# GBA1 knockout versus wild-type human iPSC-derived microglia: negative-mode lipid panel

Human iPSC-derived microglia-like cells lacking GBA1 were compared with unedited cells using a targeted negative-mode LC-MS/MS panel on whole-cell extracts. GBA1 encodes glucocerebrosidase, which degrades glucosylceramide in lysosomes. The panel includes bis(monoacylglycero)phosphate (BMP), a lipid of late endosomal and lysosomal internal membranes often used as a marker of lysosomal dysfunction.

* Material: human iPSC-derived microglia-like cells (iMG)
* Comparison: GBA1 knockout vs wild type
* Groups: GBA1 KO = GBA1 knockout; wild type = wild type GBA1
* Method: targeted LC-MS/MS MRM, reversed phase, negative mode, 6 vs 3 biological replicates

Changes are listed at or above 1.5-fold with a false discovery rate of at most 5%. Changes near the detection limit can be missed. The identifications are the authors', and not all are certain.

Of 55 compounds compared, 11 were higher and 11 lower in “GBA1 KO” than in “wild type”.

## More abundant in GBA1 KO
PE P-16:0/22:6: 2.5x, 6/6 agree, q=0.0001; PE P-18:0/18:2: 2.5x, 6/6 agree, q=0.03; PE O-18:0/20:4: 2.5x, 6/6 agree, q=0.01; PE P-18:0/20:4: 2.3x, 6/6 agree, q=0.01; BMP 20:4_20:4: 2.1x, 6/6 agree, q=0.01; PG 18:0_18:1: 1.9x, 6/6 agree, q=0.01; PS 18:0_20:4: 1.9x, 6/6 agree, q=0.01; PS 16:0_20:4: 1.8x, 6/6 agree, q=0.04; LPG 20:4: 1.7x, 6/6 agree, q=0.04; PI 20:4_20:4: 1.6x, 6/6 agree, q=0.01; PE O-16:0/20:4: 1.5x, 6/6 agree, q=0.02.

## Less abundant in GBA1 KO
BMP 18:1_18:1: 5.5x, 6/6 agree, q=9e-06; Hemi-BMP 18:1_18:1_18:1: 3.6x, 5/5 agree, q=0.003; LPG 18:1: 2.6x, 6/6 agree, q=0.0003; BMP 16:0_18:1: 2.5x, 6/6 agree, q=0.0006; PS 18:1_18:1: 2.4x, 6/6 agree, q=0.003; Hemi-BMP 18:1_18:1_16:0: 2.4x, 6/6 agree, q=0.008; PI 18:1_18:1: 2.4x, 6/6 agree, q=0.03; Cholesterol sulfate: 2.3x, 6/6 agree, q=0.05; BMP 18:0_18:1: 1.8x, 6/6 agree, q=0.008; Palmitic acid: 1.8x, 6/6 agree, q=0.05; PG 18:1_18:1: 1.6x, 6/6 agree, q=0.006.

Oleate-containing species fell across several classes in the knockout, most strongly BMP 18:1_18:1 (about 5.5-fold) and hemi-BMP 18:1_18:1_18:1. Arachidonate-containing lipids, including BMP 20:4_20:4, and ether or plasmalogen PE species rose. The shift is in acyl composition rather than uniform across BMP. Replicates are repeat cultures of cell lines, not separate donors.